== RAD54B DNA repair and recombination protein RAD54B, Homo sapiens [Q9Y620] ==

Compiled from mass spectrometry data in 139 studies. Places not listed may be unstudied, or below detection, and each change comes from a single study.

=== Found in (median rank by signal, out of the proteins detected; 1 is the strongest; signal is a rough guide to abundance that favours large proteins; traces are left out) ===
HEK293 Flp-In cells — no. 1900 of 8400 (1 study)
Flp-In 293 cells — no. 2500 of 7700 (1 study)
PC-3 cells — no. 2600 of 7700 (2 studies, 620 to 4500)
D283 Med cells — no. 3100 of 9600 (1 study)
AsPC-1 cells — no. 2600 of 6700 (1 study)
MDA-MB-231-LM2 cells — no. 2400 of 5600 (1 study)
JJN-3 cells — no. 3500 of 8400 (1 study)
U937 cells — no. 3300 of 7300 (1 study)
OCI-Ly1 cells — no. 3600 of 7900 (1 study)
RKO cells — no. 3400 of 7200 (2 studies, 2600 to 4200)
LS180 cells — no. 4300 of 11000 (1 study)
BT-474 cells — no. 3100 of 5600 (1 study)
KBM-7 cells — no. 3600 of 7500 (1 study)
ovarian clear cell carcinoma cells — no. 3300 of 6100 (1 study)
MEL202 R625G-DEG cells — no. 3700 of 7900 (1 study)
embryoid bodies — no. 3600 of 7200 (1 study)
HCT116 cells — no. 3800 of 8100 (8 studies, middle half 3700 to 4200)
A549 cells (Homo sapiens with Simian adenovirus Y25 with Severe acute respiratory syndrome coronavirus 2) — no. 3500 of 6400 (1 study)
HT-29 cells — no. 3700 of 7100 (2 studies, 3600 to 3700)
Flp-In T-REx 293 cells — no. 4000 of 8300 (1 study)
mesenchymal stem cells — no. 3500 of 6300 (1 study)
T47D cells — no. 3300 of 5600 (1 study)
HAP1 cells — no. 4200 of 8600 (3 studies, 2000 to 6000)
MDA-MB-231 cells — no. 3700 of 6400 (6 studies, 2500 to 6200)
KM12SM cells — no. 3800 of 6700 (1 study)
T-ALL cells — no. 4200 of 7500 (1 study)
K562 cells — no. 4200 of 7400 (4 studies, 3100 to 4600)
A549 cells — no. 4400 of 7900 (5 studies, 3400 to 6100)
MCF10A cells — no. 3700 of 5600 (1 study)
MDA-MB-468 cells — no. 4500 of 8200 (2 studies, 3000 to 6100)
1321N1 cells — no. 5300 of 11000 (1 study)
lymphoma cell lines — no. 4900 of 9100 (1 study)
SUM159PT cells — no. 4100 of 6400 (2 studies, 3800 to 4300)
SW620 cells — no. 4200 of 6700 (2 studies, 3800 to 4500)
HUVEC-CS cells — no. 4000 of 5900 (1 study)
LP-1 cells — no. 4700 of 8100 (1 study)
trophectoderm-like cells — no. 4800 of 8600 (1 study)
A375 cells — no. 4800 of 8500 (2 studies, 4500 to 5000)
LS174T cells — no. 4000 of 6000 (1 study)
induced pluripotent stem cells — no. 4700 of 8000 (7 studies, 2900 to 6000)
HMC3 cells — no. 4800 of 8200 (1 study)
MCF7 cells — no. 4800 of 8400 (4 studies, 3900 to 6100)
TIG-3 cells — no. 4400 of 6700 (1 study)
SEM cells — no. 4900 of 8100 (1 study)
NCI-H660 cells — no. 5400 of 9500 (1 study)
HEK293 cells — no. 4900 of 7700 (9 studies, middle half 3900 to 5900)
SW480 cells — no. 5000 of 7700 (2 studies, 4300 to 5700)
SK-MEL-28 cells — no. 5900 of 11000 (1 study)
A2780 cells — no. 4900 of 7300 (1 study)
HEK293T cells — no. 5000 of 7700 (10 studies, middle half 4500 to 5400)
A549 cells (Homo sapiens with Influenza A virus) — no. 5300 of 8600 (1 study)
SU.86.86 cells — no. 5100 of 7900 (1 study)
NCI-H929 cells — no. 5400 of 8500 (1 study)
OV81.2 cells — no. 5000 of 7200 (1 study)
foreskin fibroblasts — no. 5600 of 9000 (1 study)
KYSE-270 cells — no. 5400 of 8300 (1 study)
NCI-H2030 cells — no. 5300 of 7900 (1 study)
T-REx-293 cells — no. 5600 of 8900 (1 study)
HaCaT cells — no. 5500 of 8400 (1 study)
SH-SY5Y cells — no. 5900 of 9400 (3 studies, 5900 to 6000)
PANC-1 cells — no. 5600 of 8500 (2 studies, 5600 to 5700)
HT-1080 cells — no. 5700 of 8500 (2 studies, 5500 to 5900)
MAST109 cells — no. 5700 of 8700 (1 study)
Jurkat cells — no. 5600 of 8400 (3 studies, 2700 to 5700)
Mast97 cells — no. 5800 of 8700 (1 study)
embryonic stem cells — no. 6000 of 9300 (2 studies, 5900 to 6100)
Huh7 cells — no. 6400 of 10000 (2 studies, 6300 to 6400)
SNU-C5 cells (Homo sapiens with Escherichia coli) — no. 6300 of 9100 (1 study)
Merkel cell carcinoma xenograft tumor (Homo sapiens with Mus musculus) — no. 7000 of 11000 (1 study)
prostate cancer cells — no. 6700 of 9600 (1 study)

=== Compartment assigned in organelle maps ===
nucleus — U2OS cells, NCI-H1975 cells, NCI-H2009 cells, CFBE41o- cells

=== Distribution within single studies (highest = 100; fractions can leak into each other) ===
HCC1954 cells 100, HCC1569 cells 91, LCC2 cells 78, HCC70 cells 74, down to SK-BR-3 cells 30
HCC2157 cells 100, BT-549 cells 73, MDA-MB-453 cells 55, HCC1599 cells 54, down to SUM185PE cells 36
induced pluripotent stem cells 100, embryoid bodies 83, foreskin fibroblasts 21
MOLT-3 cells 100, A3 cells 93, RPMI-8402 cells 89, HPB-ALL cells 86, down to TANOUE cells 24
AsPC-1 cells 100, SW1990 cells 18, PANC-1 cells 6, HPAC cells 3, down to MIA PaCa-2 cells 1

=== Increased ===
human 22Rv1 prostate cancer cells vs human RWPE-1 benign prostate epithelial cells; 22Rv1 prostate cancer cells vs benign RWPE-1 cells, both in MEM: quantified only in 22Rv1 (n=3)
human HCT116 colorectal cancer cells; BRG1 knockout after 8 months vs early time point: 1.3× (n=2)
human HEK293T cells; MG132 vs DMSO in cysteine-free medium: 1.7× (n=4)
human hTERT-RPE-1 cells synchronised with palbociclib; 6 h (S phase) vs 0 h after release from palbociclib arrest: 1.6× (n=2)
human hTERT-RPE-1 cells synchronised with palbociclib; 10 h (G2) vs 0 h after release from palbociclib arrest: 2.2× (n=2)
human hTERT-RPE-1 cells synchronised with palbociclib; 15 h (M/early G1) vs 0 h after release from palbociclib arrest: 2.4× (n=2)
human induced pluripotent stem cells 201B7 vs human dermal fibroblasts HDF1388 in culture; iPSC 201B7 vs parental dermal fibroblasts: quantified only in iPSC (n=3)
early-stage non-small cell lung cancer tumours; squamous cell carcinoma vs adenocarcinoma: 1.5× (n=32)
early-stage non-small cell lung cancer tumours; large cell neuroendocrine carcinoma vs adenocarcinoma: 2.2× (n=10)
human PaTu-8902 pancreatic cancer cells; 500 nM brequinar (7 days) vs DMSO: 1.3× (n=3)
human PaTu-8902 pancreatic cancer cells; 5 uM brequinar (7 days) vs DMSO: 1.4× (n=3)
human PC3 prostate cancer cells vs human RWPE-1 benign prostate epithelial cells; PC3 prostate cancer cells vs benign RWPE-1 cells, both in MEM: quantified only in PC3 (n=3)
human U251 glioblastoma cells under continuous temozolomide treatment; temozolomide for 21 days vs untreated: 1.6× (n=5)

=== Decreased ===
human A375 melanoma cells; riboflavin-deficient vs 1 µM riboflavin medium, 144 h: 2.3× (n=5)
human A431 epidermoid carcinoma cells; gefitinib (24 h) vs untreated, both with control siRNA: 1.4× (n=3)
human A431 epidermoid carcinoma cells; gefitinib (48 h) vs untreated, both with control siRNA: 1.7× (n=3)
human A549 cells; influenza A virus infection (18 h) vs mock: 1.5× (n=3)
human A549 lung carcinoma cells; cisplatin vs dimethylformamide vehicle: 2.3× (n=5)
human BT474 breast cancer cells; 20 µM E2 vs untreated: 3.4× (n=4)
10-week cortical organoids differentiated from human induced pluripotent stem cells vs human induced pluripotent stem cells (UCLiOO017-A-1 line); cortical organoids (IDMA medium) vs undifferentiated iPSCs: quantified only in iPSC (n=3)
cultured human cells; covalent PIN1 inhibitor CL41 vs DMSO: 1.4× (n=2)
cultured human cells (FamC set); Torin vs DMSO: 1.6× (n=4)
cultured human cells (FamC set); Torin plus ATR inhibitor vs Torin alone: 1.5× (n=4)
cultured human cells (FamB set); Torin vs DMSO: 1.4× (n=4)
human DU145 prostate cancer cells; GC7 vs untreated: 1.8× (n=3)
embryoid bodies differentiated from human H9 embryonic stem cells vs human H9 embryonic stem cells; embryoid body differentiation vs undifferentiated stem cells: 1.4× (n=3)
embryoid bodies differentiated from human HS980 embryonic stem cells vs human HS980 embryonic stem cells; embryoid body differentiation vs undifferentiated stem cells: 1.8× (n=3)
human HCC827 lung adenocarcinoma cells; gefitinib-resistant HCC827/GR vs parental HCC827: quantified only in HCC827 parental (n=3)
human HEK cells with inducible His-tagged SPG7; doxycycline-induced SPG7 E409Q vs uninduced (DMSO): 1.7× (n=5)
human HEK293T cells; chronic heat stress 39 °C for 1 day vs 37 °C, Hsp90α knockout: 2.6× (n=3)
human HEK293T cells; chronic heat stress 39 °C for 1 day vs 37 °C, Hsp90β knockout: 2.1× (n=3)
human HEK293T cells; chronic heat stress 39 °C for 4 days vs 37 °C, Hsp90β knockout: 1.9× (n=3)
human HT29 colorectal cancer cells; PHD2 and GSTP1 double knockout vs control: 3.1× (n=3)
NP-40-insoluble fraction of human IMR90 lung fibroblasts; replicative senescent vs proliferative: quantified only in Proliferative (n=4)
NP-40-insoluble fraction of human IMR90 lung fibroblasts; replicative senescent vs proliferative, both ATP-supplemented: quantified only in Proliferative ATP (n=4)
proliferative early-passage human IMR90 lung fibroblasts; Inflachromene (5 days) vs untreated: quantified only in untreated (n=3)
proliferative early-passage human IMR90 lung fibroblasts; DMAG-17 (3 days) vs untreated: quantified only in untreated (n=3)
proliferative early-passage human IMR90 lung fibroblasts; serum starvation (0.01% FBS, 1 day) vs complete medium: quantified only in untreated (n=3)
human IMR90 lung fibroblasts; replicative senescence vs proliferative cells: 1.9× (n=4)
human IMR90 lung fibroblasts; replicative senescence vs proliferative, both treated with 8 uM Bortezomib for 4 h: 1.9× (n=4)
human hiPSC-derived Ngn2-induced neurons vs human hiPSCs; Ngn2-induced neurons (18 days) vs hiPSCs: 9.4× (n=2)
H9 human embryonic stem cells differentiating into induced neurons by NGN2 induction; day 1 vs day 0 of neuronal differentiation: 1.5× (n=2)
H9 human embryonic stem cells differentiating into induced neurons by NGN2 induction; day 2 vs day 0 of neuronal differentiation: 1.5× (n=2)
H9 human embryonic stem cells differentiating into induced neurons by NGN2 induction; day 4 vs day 0 of neuronal differentiation: 2.8× (n=2)
H9 human embryonic stem cells differentiating into induced neurons by NGN2 induction; day 6 vs day 0 of neuronal differentiation: 3.1× (n=2); this study has 3 more such comparisons
human iPSC-derived cells carrying doxycycline-inducible NGN2, cultured feeder-free; day 7 of neuronal induction vs undifferentiated iPSCs: quantified only in iPSC (n=3)
human iPSC-derived cells carrying doxycycline-inducible NGN2, cultured feeder-free; day 14 of neuronal induction vs undifferentiated iPSCs: quantified only in iPSC (n=3)
human iPSC-derived endothelial cells vs human induced pluripotent stem cells; iPSC-derived endothelial cells (day 21) vs undifferentiated iPSCs: quantified only in iPSC (n=3)
human induced pluripotent stem cells differentiated into keratinocytes in culture; day 17 of differentiation vs day 0: 3.5× (n=5)
human KOLF2.1J iPSCs differentiated into neurons in culture; day 3 of neuronal differentiation vs undifferentiated iPSCs: 2.3× (n=5)
human KOLF2.1J iPSCs differentiated into neurons in culture; day 21 of neuronal differentiation vs undifferentiated iPSCs: quantified only in day 0 (n=5)
human KOLF2.1J iPSCs differentiated into neurons in culture; day 28 of neuronal differentiation vs undifferentiated iPSCs: quantified only in day 0 (n=5)
human Ff-I01 iPSCs differentiated into hepatocyte-like cells in 2D culture; day 4 of differentiation vs day 0 iPSCs: 3.4× (n=2)
human Ff-I01 iPSCs differentiated into hepatocyte-like cells in 2D culture; day 7 of differentiation vs day 0 iPSCs: 2.9× (n=3)
human Ff-I01 iPSCs differentiated into hepatocyte-like cells in 2D culture; day 9 of differentiation vs day 0 iPSCs: 2.8× (n=3)
human Ff-I01 iPSCs differentiated into hepatocyte-like cells in 2D culture; day 11 of differentiation vs day 0 iPSCs: 3.8× (n=3); this study has 3 more such comparisons
human K562 chronic myeloid leukemia cells and their imatinib-resistant derivative ImR; imatinib-resistant ImR vs parental K562, both drug-free: 1.4× (n=4)
human LNCaP cells grown in charcoal-stripped serum medium; 10 nM R1881 vs ethanol vehicle: quantified only in vehicle (n=3)
human MDA-MB-231 breast cancer cells; CD44 siRNA knockdown vs control: 1.4× (n=3)
human MDA-MB-231 breast cancer cells; palbociclib (7 days) vs DMSO, in serum-containing medium: 3.1× (n=2)
human MDA-MB-231 breast cancer cells; palbociclib (7 days) vs DMSO, serum-free medium for the last 24 h: 2.3× (n=3)
Mel-167 circulating melanoma tumor cell line with doxycycline-inducible CTTN shRNA; doxycycline-induced CTTN knockdown vs uninduced: 3.1× (n=3)
human NCI-H1944 lung adenocarcinoma cells; IFN-γ (48 h) vs no IFN-γ, both with negative control siRNA: 1.3× (n=3)
human NCI-H1944 lung adenocarcinoma cells; IFN-γ (48 h) vs no IFN-γ, both with PTP4A1 siRNA: 1.4× (n=3)
human PANC-1 pancreatic cancer cells; RMC-7977 (24 h) vs DMSO: 2× (n=3)
human PANC-1 pancreatic cancer cells; RMC-7977 (168 h) vs DMSO: 2.7× (n=3)
human PaTu-8988T pancreatic cancer cells; 5 uM brequinar (24 h) vs DMSO: 1.9× (n=3)
human PC3 cells; compound T (48 h) vs DMSO: 5.5× (n=3)
human SH-SY5Y neuroblastoma cells; differentiation for 10 days vs undifferentiated, wild type: quantified only in WT undifferentiated (n=3)
human SK-MEL-2 melanoma cells; CDS2 knockout vs control sgRNA: 1.5× (n=4)
human SW1222 colorectal cancer cells; hypoxia vs normoxia, both at pH 6.4: 2.7× (n=3)
human SW1222 colorectal cancer cells; acidic pH 6.4 vs pH 7.4, both in hypoxia: 2.6× (n=3)
human SW620 colorectal adenocarcinoma cells vs human SW480 colorectal adenocarcinoma cells; SW620 vs SW480 cells: 1.3× (n=3)
small extracellular vesicles from human triple-negative breast cancer cells; chloroquine vs untreated: 1.5× (n=3)
human naive pluripotent stem cells differentiated in 2D culture toward trophectoderm; 2% DMSO vs N2B27 medium without DMSO: 1.6×
human U251 glioblastoma cells under continuous temozolomide treatment; temozolomide for 10 days vs untreated: 1.5× (n=5)

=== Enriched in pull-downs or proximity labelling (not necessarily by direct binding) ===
glutathione-Sepharose pull-downs from human 293T cell lysate; GST-Spike tail (1237-1273) pull-down vs GST alone: quantified only in Full tail (n=3)
PhastID proximity-labeling streptavidin pull-downs from human A549 cells; KRAS G12V PhastID pull-down vs no-bait control: 28× (n=3)
anti-IGF2BP3 or control IgG immunoprecipitates from human HCT116 cells; anti-IGF2BP3 pull-down with RNase wash vs control IgG, DMSO vehicle: quantified only in IGF2BP3 DMSO RNase (n=3)
immunoprecipitates from human HCT116 cells; GSK3B pull-down vs mouse IgG, both DMSO 30 min: 6.1× (n=4)
streptavidin-bead pull-downs from human HEK293T cell lysate; nucleosome pull-down vs empty beads: quantified only in nucleosome (n=3)
streptavidin-bead pull-downs from human HEK293T cell lysate; chromatosome (unmodified H1.2) pull-down vs empty beads: quantified only in chromatosome unmodified (n=3)
streptavidin pull-downs of biotinylated proteins from human RKO cells expressing TurboID-TRIM52 vs streptavidin pull-downs of biotinylated proteins from human RKO cells expressing TurboID-EGFP; TurboID-TRIM52 pull-down vs TurboID-EGFP pull-down, both with epoxomicin: 3.1× (n=3)

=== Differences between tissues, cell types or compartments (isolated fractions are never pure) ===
Homo sapiens; fibroblasts vs iPSCs: 4.6× lower (n=3)
Homo sapiens HEK293F cells; nuclear fraction vs cytoplasmic fraction: quantified only in nucleus input (n=4)
Homo sapiens; HT-29 cells vs iPSCs: 1.3× lower (n=3)
extracellular vesicles from conditioned medium of human Jurkat cells; 30,000 g pellet vs 10,000 g pellet: 1.9× higher (n=3)

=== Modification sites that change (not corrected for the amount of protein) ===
K171 acetylation (Q9Y620): human HAP1 cells; MS-275 (3 µM, 24 h) vs untreated: 1.3× higher (n=3)
S862 phosphorylation (Q9Y620): human BL-2 Burkitt lymphoma cells; 30 min anti-IgM stimulation vs unstimulated, both with DMSO solvent: 1.6× higher (n=2)